== SLC7A10 Asc-type amino acid transporter 1 in Homo sapiens ==

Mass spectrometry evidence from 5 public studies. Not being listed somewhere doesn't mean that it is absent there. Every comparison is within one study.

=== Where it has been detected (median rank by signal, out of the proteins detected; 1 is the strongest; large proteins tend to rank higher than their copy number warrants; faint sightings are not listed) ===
brainstem	#1900 of 4000 (1 study)

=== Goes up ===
in vitro differentiated human SGBS adipocytes; rosiglitazone vs DMSO (4 days): 3.2x (n=4)
laser-microdissected grey matter of temporal cortex from human post-mortem brain; semantic dementia vs non-demented controls: 1.6x (n=22)

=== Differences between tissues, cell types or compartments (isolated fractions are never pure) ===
extracellular vesicles isolated by density gradient from postmortem brain tissue of individuals with Alzheimer's disease; density fraction 8 vs fraction 1: 3.2x lower (n=5)

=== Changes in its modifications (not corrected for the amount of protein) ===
S21 phosphorylation (Q9NS82): human HepG2 cells; 10% serum (10 min) vs untreated: 21x higher (n=4)